Title: Rattus norvegicus Vps50 (Syndetin) [F1LSG8]

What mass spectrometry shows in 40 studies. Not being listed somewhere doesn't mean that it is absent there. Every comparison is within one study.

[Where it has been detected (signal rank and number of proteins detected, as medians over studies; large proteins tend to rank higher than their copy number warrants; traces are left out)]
* lateral septum; rank 720 of 3800 (1 study)
* neurointermediate lobe of pituitary; rank 1000 of 7400 (2 studies, 960 to 1100)
* spinal cord; rank 1400 of 6200 (3 studies, 1100 to 2000)
* hippocampus; rank 1500 of 4600 (8 studies, middle half 1100 to 1800)
* cerebellum molecular layer; rank 1600 of 5100 (1 study)
* cerebellar white matter; rank 1700 of 4900 (1 study)
* frontal cortex; rank 1800 of 5800 (2 studies, 1200 to 2500)
* medial amygdala; rank 1600 of 4500 (1 study)
* brain; rank 1500 of 3300 (5 studies, 830 to 2100)
* PC12 cells; rank 1500 of 2900 (2 studies, 650 to 2300)
* cultured neuronal cells; rank 2200 of 6300 (1 study)
* INS-1 832/13 cells; rank 1600 of 3200 (1 study)
* cortical neurons; rank 1900 of 4700 (1 study)
* neocortex; rank 1700 of 3300 (1 study)
* NR8383 cells; rank 2400 of 6000 (1 study)
* INS-1E cells; rank 3300 of 10000 (1 study)
* testis; rank 1900 of 2900 (1 study)
* nucleus accumbens; rank 2800 of 5900 (2 studies, 2300 to 3300)
* cerebral cortex; rank 2400 of 3900 (1 study)
* kidney; rank 3500 of 7600 (2 studies, 3100 to 4000)
* heart primordium; rank 3600 of 7200 (1 study)
* medial prefrontal cortex; rank 2800 of 4500 (1 study)
* lung; rank 3600 of 6400 (2 studies, 1900 to 5300)
* primitive heart tube; rank 4100 of 7100 (1 study)
* cardiomyocytes; rank 3600 of 5500 (1 study)
* left atrium; rank 3900 of 5600 (1 study)
* right atrium; rank 4000 of 5700 (1 study)
* heart; rank 4400 of 6700 (1 study)

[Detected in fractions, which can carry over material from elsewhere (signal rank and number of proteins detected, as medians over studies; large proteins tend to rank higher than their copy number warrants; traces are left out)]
* cultured neurons, membranes; rank 600 of 2300 (1 study)
* frontal cortex, synaptosomes; rank 1200 of 6700 (1 study)
* INS-1E cells, cytoplasm; rank 1500 of 6800 (1 study)

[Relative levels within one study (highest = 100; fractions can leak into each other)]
* fractions of INS-1E cells: cytoplasm 100, whole 29, membranes 9, nucleus 4

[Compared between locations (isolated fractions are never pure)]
* Rattus norvegicus INS-1E cells; cytoplasm vs total lysate: 2.5-fold higher (n=3)
* Rattus norvegicus INS-1E cells; membrane fraction vs total lysate: 4-fold lower (n=3)
* Rattus norvegicus INS-1E cells; nucleus vs total lysate: 7.5-fold lower (n=3)

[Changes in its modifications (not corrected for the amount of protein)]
* S498 phosphorylation (F1LSG8): differentiated rat L6 myotubes; hyperosmotic stress vs untreated: 1.5-fold lower (n=3)